== Proteome of Escherichia coli K-12 cells adhered to stiff polydimethylsiloxane (1:5 ratio) [1-345 of 1035] ==

Escherichia coli K-12 cells expressing GFP were allowed to attach for 3 h to a polydimethylsiloxane (PDMS) elastomer made with a 1:5 curing agent to base ratio. This ratio gives the stiffest PDMS in the study, around 574 kPa. Attached cells were scraped off and their proteins were measured by label-free LC-MS/MS. PDMS is a silicone used in catheters, implants and contact lenses, and its stiffness affects how readily bacteria colonize it.

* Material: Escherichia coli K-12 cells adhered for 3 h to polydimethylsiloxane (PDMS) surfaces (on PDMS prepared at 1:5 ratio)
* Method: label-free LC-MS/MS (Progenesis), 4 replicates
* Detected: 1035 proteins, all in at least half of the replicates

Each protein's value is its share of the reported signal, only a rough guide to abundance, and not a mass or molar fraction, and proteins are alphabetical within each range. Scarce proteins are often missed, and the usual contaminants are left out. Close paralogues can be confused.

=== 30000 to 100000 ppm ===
tufA (Elongation factor Tu 1) [P0CE47].

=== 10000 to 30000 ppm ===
aceF (Dihydrolipoyllysine-residue acetyltransferase component of pyruvate dehydrogenase complex) [P06959]; atpA/secD (ATP synthase subunit alpha) [P0ABB0]; atpD (ATP synthase subunit beta) [P0ABB4]; dnaK (Chaperone protein DnaK) [P0A6Y8]; eno (Enolase) [P0A6P9]; fusA (Elongation factor G) [P0A6M8]; gapA (Glyceraldehyde-3-phosphate dehydrogenase A) [P0A9B2]; gatZ/kbaZ (D-tagatose-1,6-bisphosphate aldolase subunit GatZ) [P0C8J8]; groEL (Chaperonin GroEL) [P0A6F5]; ompA (Outer membrane protein A) [P0A910]; oppA (Periplasmic oligopeptide-binding protein OppA) [P23843]; pflB (Formate acetyltransferase 1) [P09373]; rplJ (Large ribosomal subunit protein uL10) [P0A7J3]; rpsA (Small ribosomal subunit protein bS1) [P0AG67]; tig (Trigger factor) [P0A850]; tnaA (Tryptophanase) [P0A853]; tsf (Elongation factor Ts) [P0A6P1].

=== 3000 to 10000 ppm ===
aceA (Isocitrate lyase) [P0A9G6]; aceE (Pyruvate dehydrogenase E1 component) [P0AFG8]; ackA (Acetate kinase) [P0A6A3]; acpP (Acyl carrier protein) [P0A6A8]; acs (Acetyl-coenzyme A synthetase) [P27550]; ahpC (Alkyl hydroperoxide reductase C) [P0AE08]; aldA (Lactaldehyde dehydrogenase) [P25553]; ansB (L-asparaginase 2) [P00805]; crr (PTS system glucose-specific EIIA component) [P69783]; cysK (Cysteine synthase A) [P0ABK5]; dps (DNA protection during starvation protein) [P0ABT2]; fbaA (Fructose-bisphosphate aldolase class 2) [P0AB71]; frdA (Fumarate reductase flavoprotein subunit) [P00363]; gadB/gadA (Glutamate decarboxylase beta) [P69910]; gatY (D-tagatose-1,6-bisphosphate aldolase subunit GatY) [P0C8J6]; glpK (Glycerol kinase) [P0A6F3]; gnd (6-phosphogluconate dehydrogenase, decarboxylating) [P00350]; gpmA (2,3-bisphosphoglycerate-dependent phosphoglycerate mutase) [P62707]; hns (DNA-binding protein H-NS) [P0ACF8]; icd (Isocitrate dehydrogenase [NADP]) [P08200].
lpdA (Dihydrolipoyl dehydrogenase) [P0A9P0]; mdh (Malate dehydrogenase) [P61889]; ompC/ompN (Outer membrane porin C) [P06996]; pckA (Phosphoenolpyruvate carboxykinase (ATP)) [P22259]; pgk (Phosphoglycerate kinase) [P0A799]; pnp (Polyribonucleotide nucleotidyltransferase) [P05055]; pta (Phosphate acetyltransferase) [P0A9M8]; ptsI (Phosphoenolpyruvate-protein phosphotransferase) [P08839]; purA (Adenylosuccinate synthetase) [P0A7D4]; pykA (Pyruvate kinase II) [P21599]; pykF (Pyruvate kinase I) [P0AD61]; rplA (Large ribosomal subunit protein uL1) [P0A7L0]; rplC (Large ribosomal subunit protein uL3) [P60438]; rplD (Large ribosomal subunit protein uL4) [P60723]; rplE (Large ribosomal subunit protein uL5) [P62399]; rplF (Large ribosomal subunit protein uL6) [P0AG55]; rplI (Large ribosomal subunit protein bL9) [P0A7R1]; rplK (Large ribosomal subunit protein uL11) [P0A7J7]; rplL (Large ribosomal subunit protein bL12) [P0A7K2]; rpoA (DNA-directed RNA polymerase subunit alpha) [P0A7Z4].
rpsB (Small ribosomal subunit protein uS2) [P0A7V0]; rpsD (Small ribosomal subunit protein uS4) [P0A7V8]; rpsE (Small ribosomal subunit protein uS5) [P0A7W1]; rpsF (Small ribosomal subunit protein bS6) [P02358]; rpsJ (Small ribosomal subunit protein uS10) [P0A7R5]; sodB (Superoxide dismutase [Fe]) [P0AGD3]; sucC (Succinate--CoA ligase [ADP-forming] subunit beta) [P0A836]; talB (Transaldolase B) [P0A870]; tpiA (Triosephosphate isomerase) [P0A858]; udp (Uridine phosphorylase) [P12758]; wrbA (NAD(P)H dehydrogenase (quinone)) [P0A8G6]; yeaG (Serine/threonine kinase YeaG) [P0ACY3].

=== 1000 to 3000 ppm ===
accC (Biotin carboxylase) [P24182]; aceB (Malate synthase A) [P08997]; adk (Adenylate kinase) [P69441]; arcA (Aerobic respiration control protein ArcA) [P0A9Q1]; asnS (Asparagine--tRNA ligase) [P0A8M0]; aspA (Aspartate ammonia-lyase) [P0AC38]; aspC (Aspartate aminotransferase) [P00509]; aspS (Aspartate--tRNA ligase) [P21889]; astC (Succinylornithine transaminase) [P77581]; atpF (ATP synthase subunit b) [P0ABA0]; atpG (ATP synthase gamma chain) [P0ABA6]; bamA (Outer membrane protein assembly factor BamA) [P0A940]; bipA (Large ribosomal subunit assembly factor BipA) [P0DTT0]; clpA (ATP-dependent Clp protease ATP-binding subunit ClpA) [P0ABH9]; clpB (Chaperone protein ClpB) [P63284]; crp (DNA-binding transcriptional dual regulator CRP) [P0ACJ8]; cspC (Cold shock-like protein CspC) [P0A9Y6]; dapD (2,3,4,5-tetrahydropyridine-2,6-dicarboxylate N-succinyltransferase) [P0A9D8]; deoB (Phosphopentomutase) [P0A6K6]; deoC (Deoxyribose-phosphate aldolase) [P0A6L0]; deoD (Purine nucleoside phosphorylase DeoD-type) [P0ABP8]; dppA (Dipeptide-binding protein) [P23847]; fabA (3-hydroxydecanoyl-[acyl-carrier-protein] dehydratase) [P0A6Q3]; fabB (3-oxoacyl-[acyl-carrier-protein] synthase 1) [P0A953]; fabD (Malonyl CoA-acyl carrier protein transacylase) [P0AAI9].
fabF (3-oxoacyl-[acyl-carrier-protein] synthase 2) [P0AAI5]; fabG (3-oxoacyl-[acyl-carrier-protein] reductase FabG) [P0AEK2]; fabI (Enoyl-[acyl-carrier-protein] reductase [NADH] FabI) [P0AEK4]; fadL (Long-chain fatty acid transport protein) [P10384]; fbaB (Fructose-bisphosphate aldolase class 1) [P0A991]; fklB (FKBP-type 22 kDa peptidyl-prolyl cis-trans isomerase) [P0A9L3]; fkpA (FKBP-type peptidyl-prolyl cis-trans isomerase FkpA) [P45523]; frr (Ribosome-recycling factor) [P0A805]; gabD (Succinate-semialdehyde dehydrogenase [NADP(+)] GabD) [P25526]; gabT (4-aminobutyrate aminotransferase GabT) [P22256]; galU (UTP--glucose-1-phosphate uridylyltransferase) [P0AEP3]; gatA (PTS system galactitol-specific EIIA component) [P69828]; gatD (Galactitol 1-phosphate 5-dehydrogenase) [P0A9S3]; glnA (Glutamine synthetase) [P0A9C5]; glnS (Glutamine--tRNA ligase) [P00962]; gltA (Citrate synthase) [P0ABH7]; gltX (Glutamate--tRNA ligase) [P04805]; glyA (Serine hydroxymethyltransferase) [P0A825]; glyS (Glycine--tRNA ligase beta subunit) [P00961]; gpmI (2,3-bisphosphoglycerate-independent phosphoglycerate mutase) [P37689]; grcA (Autonomous glycyl radical cofactor) [P68066]; groES (Co-chaperonin GroES) [P0A6F9]; guaA (GMP synthase [glutamine-hydrolyzing]) [P04079]; guaB (Inosine-5'-monophosphate dehydrogenase) [P0ADG7]; hldD (ADP-L-glycero-D-manno-heptose-6-epimerase) [P67910].
hslU (ATP-dependent protease ATPase subunit HslU) [P0A6H5]; htpG (Chaperone protein HtpG) [P0A6Z3]; hupA (DNA-binding protein HU-alpha) [P0ACF0]; hupB (DNA-binding protein HU-beta) [P0ACF4]; iscS (Cysteine desulfurase IscS) [P0A6B7]; katG (Catalase-peroxidase) [P13029]; kbp (Potassium binding protein Kbp) [P0ADE6]; lacZ (Beta-galactosidase) [P00722]; lpp (Major outer membrane lipoprotein Lpp) [P69776]; lysS (Lysine--tRNA ligase) [P0A8N3]; lysU (Lysine--tRNA ligase, heat inducible) [P0A8N5]; malE (Maltose/maltodextrin-binding periplasmic protein) [P0AEX9]; malP (Maltodextrin phosphorylase) [P00490]; manX (PTS system mannose-specific EIIAB component) [P69797]; mreB (Cell shape-determining protein MreB) [P0A9X4]; nusA (Transcription termination/antitermination protein NusA) [P0AFF6]; nusG (Transcription termination/antitermination protein NusG) [P0AFG0]; ompX (Outer membrane protein X) [P0A917]; osmE (Osmotically-inducible putative lipoprotein OsmE) [P0ADB1]; osmY (Osmotically-inducible protein Y) [P0AFH8]; pal (Peptidoglycan-associated lipoprotein) [P0A912]; pepB (Peptidase B) [P37095]; pepD (Cytosol non-specific dipeptidase) [P15288]; pgi (Glucose-6-phosphate isomerase) [P0A6T1]; pgl (6-phosphogluconolactonase) [P52697].
pheS (Phenylalanine--tRNA ligase alpha subunit) [P08312]; ppa (Inorganic pyrophosphatase) [P0A7A9]; proS (Proline--tRNA ligase) [P16659]; prs (Ribose-phosphate pyrophosphokinase) [P0A717]; pyrG (CTP synthase) [P0A7E5]; raiA (Ribosome-associated inhibitor A) [P0AD49]; rbsB (Ribose import binding protein RbsB) [P02925]; rho (Transcription termination factor Rho) [P0AG30]; rplM (Large ribosomal subunit protein uL13) [P0AA10]; rplN (Large ribosomal subunit protein uL14) [P0ADY3]; rplO (Large ribosomal subunit protein uL15) [P02413]; rplQ (Large ribosomal subunit protein bL17) [P0AG44]; rplR (Large ribosomal subunit protein uL18) [P0C018]; rplS (Large ribosomal subunit protein bL19) [P0A7K6]; rplU (Large ribosomal subunit protein bL21) [P0AG48]; rplV (Large ribosomal subunit protein uL22) [P61175]; rplX (Large ribosomal subunit protein uL24) [P60624]; rpsC (Small ribosomal subunit protein uS3) [P0A7V3]; rpsG (Small ribosomal subunit protein uS7) [P02359]; rpsH (Small ribosomal subunit protein uS8) [P0A7W7]; rpsI (Small ribosomal subunit protein uS9) [P0A7X3]; rpsM (Small ribosomal subunit protein uS13) [P0A7S9]; rpsO (Small ribosomal subunit protein uS15) [P0ADZ4]; rpsP (Small ribosomal subunit protein bS16) [P0A7T3]; sdhA (Succinate dehydrogenase flavoprotein subunit) [P0AC41].
serS (Serine--tRNA ligase) [P0A8L1]; skp (Chaperone protein Skp) [P0AEU7]; slp (Outer membrane protein Slp) [P37194]; slyD (FKBP-type peptidyl-prolyl cis-trans isomerase SlyD) [P0A9K9]; sodA (Superoxide dismutase [Mn]) [P00448]; sucB (Dihydrolipoyllysine-residue succinyltransferase component of 2-oxoglutarate dehydrogenase complex) [P0AFG6]; sucD (Succinate--CoA ligase [ADP-forming] subunit alpha) [P0AGE9]; tdcE (PFL-like enzyme TdcE) [P42632]; thrS (Threonine--tRNA ligase) [P0A8M3]; tktA (Transketolase 1) [P27302]; tolC (Outer membrane protein TolC) [P02930]; tpx (Thiol peroxidase) [P0A862]; trpA (Tryptophan synthase alpha chain) [P0A877]; trpB (Tryptophan synthase beta chain) [P0A879]; uspA (Universal stress protein A) [P0AED0]; ybaY (Uncharacterized lipoprotein YbaY) [P77717]; ydgA (Protein YdgA) [P77804]; yqjD (Uncharacterized protein YqjD) [P64581]; zwf (Glucose-6-phosphate 1-dehydrogenase) [P0AC53].

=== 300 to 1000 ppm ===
accA (Acetyl-coenzyme A carboxylase carboxyl transferase subunit alpha) [P0ABD5]; accB (Biotin carboxyl carrier protein of acetyl-CoA carboxylase) [P0ABD8]; accD/ydiO (Acetyl-coenzyme A carboxylase carboxyl transferase subunit beta) [P0A9Q5]; acnB (Aconitate hydratase B) [P36683]; acrA/acrE (Multidrug efflux pump subunit AcrA) [P0AE06]; acuI (Probable acrylyl-CoA reductase AcuI) [P26646]; adhE (Bifunctional aldehyde-alcohol dehydrogenase AdhE) [P0A9Q7]; agp (Glucose-1-phosphatase) [P19926].
aldB (Aldehyde dehydrogenase B) [P37685]; argT (Lysine/arginine/ornithine-binding periplasmic protein) [P09551]; asd (Aspartate-semialdehyde dehydrogenase) [P0A9Q9]; atpC (ATP synthase epsilon chain) [P0A6E6]; atpH (ATP synthase subunit delta) [P0ABA4]; bamB (Outer membrane protein assembly factor BamB) [P77774]; bamC (Outer membrane protein assembly factor BamC) [P0A903]; bamD (Outer membrane protein assembly factor BamD) [P0AC02].
bfr (Bacterioferritin) [P0ABD3]; cadA (Inducible lysine decarboxylase) [P0A9H3]; clpP (ATP-dependent Clp protease proteolytic subunit) [P0A6G7]; clpX (ATP-dependent Clp protease ATP-binding subunit ClpX) [P0A6H1]; cnoX (Chaperedoxin) [P77395]; cspA/cspG (Cold shock protein CspA) [P0A9X9]; cspE (Cold shock-like protein CspE) [P0A972]; dacA (D-alanyl-D-alanine carboxypeptidase DacA) [P0AEB2].
dacC (D-alanyl-D-alanine carboxypeptidase DacC) [P08506]; dapA (4-hydroxy-tetrahydrodipicolinate synthase) [P0A6L2]; degP (Periplasmic serine endoprotease DegP) [P0C0V0]; dkgA (Methylglyoxal reductase DkgA) [Q46857]; dksA (RNA polymerase-binding transcription factor DksA) [P0ABS1]; eda (KHG/KDPG aldolase) [P0A955]; efp (Elongation factor P) [P0A6N4]; elaB (Protein ElaB) [P0AEH5].
ettA (Energy-dependent translational throttle protein EttA) [P0A9W3]; fabH (Beta-ketoacyl-[acyl-carrier-protein] synthase III) [P0A6R0]; fabZ (3-hydroxyacyl-[acyl-carrier-protein] dehydratase FabZ) [P0A6Q6]; fldA (Flavodoxin 1) [P61949]; frdB (Fumarate reductase iron-sulfur subunit) [P0AC47]; ftnA (Bacterial non-heme ferritin) [P0A998]; ftsZ (Cell division protein FtsZ) [P0A9A6]; fumB (Fumarate hydratase class I, anaerobic) [P14407].
fur (Ferric uptake regulation protein) [P0A9A9]; galF (UTP--glucose-1-phosphate uridylyltransferase) [P0AAB6]; gcvT (Aminomethyltransferase) [P27248]; glaH (Glutarate 2-hydroxylase) [P76621]; glcB (Malate synthase G) [P37330]; glf (UDP-galactopyranose mutase) [P37747]; glmM (Phosphoglucosamine mutase) [P31120]; glmS (Glutamine--fructose-6-phosphate aminotransferase [isomerizing]) [P17169].
glmU (Bifunctional protein GlmU) [P0ACC7]; glpD (Aerobic glycerol-3-phosphate dehydrogenase) [P13035]; glpQ (Glycerophosphodiester phosphodiesterase, periplasmic) [P09394]; greA (Transcription elongation factor GreA) [P0A6W5]; grpE (Protein GrpE) [P09372]; hchA (Protein/nucleic acid deglycase 1) [P31658]; hdeA (Acid stress chaperone HdeA) [P0AES9]; hemL (Glutamate-1-semialdehyde 2,1-aminomutase) [P23893].
hemX (Protein HemX) [P09127]; hflK (Modulator of FtsH protease HflK) [P0ABC7]; hisS (Histidine--tRNA ligase) [P60906]; hslO (33 kDa chaperonin) [P0A6Y5]; hybC (Hydrogenase-2 large chain) [P0ACE0]; ihfA (Integration host factor subunit alpha) [P0A6X7]; infC (Translation initiation factor IF-3) [P0A707]; katE (Catalase HPII) [P21179].
kbl (2-amino-3-ketobutyrate coenzyme A ligase) [P0AB77]; kdsA (2-dehydro-3-deoxyphosphooctonate aldolase) [P0A715]; lacA (Galactoside O-acetyltransferase) [P07464]; lamB (Maltoporin) [P02943]; lon (Lon protease) [P0A9M0]; maeA (NAD-dependent malic enzyme) [P26616]; maeB (NADP-dependent malic enzyme) [P76558]; malM (Maltose operon periplasmic protein) [P03841].
mdoG (Glucans biosynthesis protein G) [P33136]; metG (Methionine--tRNA ligase) [P00959]; metK (S-adenosylmethionine synthase) [P0A817]; metQ (D-methionine-binding lipoprotein MetQ) [P28635]; minD (Septum site-determining protein MinD) [P0AEZ3]; mtlD (Mannitol-1-phosphate 5-dehydrogenase) [P09424]; nadE (NH(3)-dependent NAD(+) synthetase) [P18843]; nagB (Glucosamine-6-phosphate deaminase) [P0A759].
nanA (N-acetylneuraminate lyase) [P0A6L4]; ndk (Nucleoside diphosphate kinase) [P0A763]; nrdA (Ribonucleoside-diphosphate reductase 1 subunit alpha) [P00452]; nuoC (NADH-quinone oxidoreductase subunit C/D) [P33599]; ompF (Outer membrane porin F) [P02931]; ompR (DNA-binding dual transcriptional regulator OmpR) [P0AA16]; oppD/yejF (Oligopeptide transport ATP-binding protein OppD) [P76027]; osmC (Peroxiredoxin OsmC) [P0C0L2].
patD (Gamma-aminobutyraldehyde dehydrogenase) [P77674]; pepN (Aminopeptidase N) [P04825]; pepQ (Xaa-Pro dipeptidase) [P21165]; pfkA (ATP-dependent 6-phosphofructokinase isozyme 1) [P0A796]; pfkB (ATP-dependent 6-phosphofructokinase isozyme 2) [P06999]; pgm (Phosphoglucomutase) [P36938]; pheT (Phenylalanine--tRNA ligase beta subunit) [P07395]; pmbA (Metalloprotease PmbA) [P0AFK0].
ppc (Phosphoenolpyruvate carboxylase) [P00864]; ppiB (Peptidyl-prolyl cis-trans isomerase B) [P23869]; ppiD (Periplasmic chaperone PpiD) [P0ADY1]; ppnN (Pyrimidine/purine nucleotide 5'-monophosphate nucleosidase) [P0ADR8]; prfB (Peptide chain release factor RF2) [P07012]; prlC (Oligopeptidase A) [P27298]; proQ (RNA chaperone ProQ) [P45577]; proX (Glycine betaine/proline betaine-binding periplasmic protein) [P0AFM2].
ptsH (Phosphocarrier protein HPr) [P0AA04]; qorA (Quinone oxidoreductase 1) [P28304]; recA (Protein RecA) [P0A7G6]; rfbB (dTDP-glucose 4,6-dehydratase 1) [P37759]; rhlB (ATP-dependent RNA helicase RhlB) [P0A8J8]; ridA (2-iminobutanoate/2-iminopropanoate deaminase) [P0AF93]; rplB (Large ribosomal subunit protein uL2) [P60422]; rplY (Large ribosomal subunit protein bL25) [P68919].
rpmD (Large ribosomal subunit protein uL30) [P0AG51]; rpoZ (DNA-directed RNA polymerase subunit omega) [P0A800]; rpsK (Small ribosomal subunit protein uS11) [P0A7R9]; rpsL (Small ribosomal subunit protein uS12) [P0A7S3]; rpsQ (Small ribosomal subunit protein uS17) [P0AG63]; rpsR (Small ribosomal subunit protein bS18) [P0A7T7]; rpsT (Small ribosomal subunit protein bS20) [P0A7U7]; sdhB (Succinate dehydrogenase iron-sulfur subunit) [P07014].
secB (Protein-export protein SecB) [P0AG86]; slyB (Outer membrane lipoprotein SlyB) [P0A905]; speA (Biosynthetic arginine decarboxylase) [P21170]; speB (Agmatinase) [P60651]; ssb (Single-stranded DNA-binding protein) [P0AGE0]; sspA (Stringent starvation protein A) [P0ACA3]; suhB (Nus factor SuhB) [P0ADG4]; surA (Chaperone SurA) [P0ABZ6].
talA (Transaldolase A) [P0A867]; tcyJ (L-cystine-binding protein TcyJ) [P0AEM9]; tdcF (Putative reactive intermediate deaminase TdcF) [P0AGL2]; tktB (Transketolase 2) [P33570]; trpE (Anthranilate synthase component 1) [P00895]; trpGD (Bifunctional protein TrpGD) [P00904]; trpS (Tryptophan--tRNA ligase) [P00954]; trxA (Thioredoxin 1) [P0AA25].
tsx (Nucleoside-specific channel-forming protein Tsx) [P0A927]; tyrS (Tyrosine--tRNA ligase) [P0AGJ9]; upp (Uracil phosphoribosyltransferase) [P0A8F0]; uspE (Universal stress protein E) [P0AAC0]; uspF (Universal stress protein F) [P37903]; yaeH (UPF0325 protein YaeH) [P62768]; yajQ (Nucleotide-binding protein YajQ) [P0A8E7]; ybeZ (PhoH-like protein) [P0A9K3].
ybjP (Uncharacterized lipoprotein YbjP) [P75818]; yccJ (Uncharacterized protein YccJ) [P0AB14]; ychF (Ribosome-binding ATPase YchF) [P0ABU2]; ydfG (NADP-dependent 3-hydroxy acid dehydrogenase YdfG) [P39831]; ydgH (Protein YdgH) [P76177]; yebC (Probable transcriptional regulatory protein YebC) [P0A8A0]; yeeN (Probable transcriptional regulatory protein YeeN) [P0A8A2]; yfcZ (UPF0381 protein YfcZ) [P0AD33].
yfgM (Ancillary SecYEG translocon subunit) [P76576]; yfiF (Uncharacterized tRNA/rRNA methyltransferase YfiF) [P0AGJ5]; ygfZ (tRNA-modifying protein YgfZ) [P0ADE8]; ygiW (Protein YgiW) [P0ADU5].

Translation factors (EF-Tu, EF-G, EF-Ts), glycolytic enzymes (GapA, enolase) and the outer membrane protein OmpA rank highest, as expected for growing E. coli. The glyoxylate-shunt enzyme isocitrate lyase (AceA) and the starvation protein Dps also rank high. Tryptophanase is prominent too, which fits cells pre-grown in LB. The study used three biological replicates per surface, so the four measurements include technical repeats of the same culture.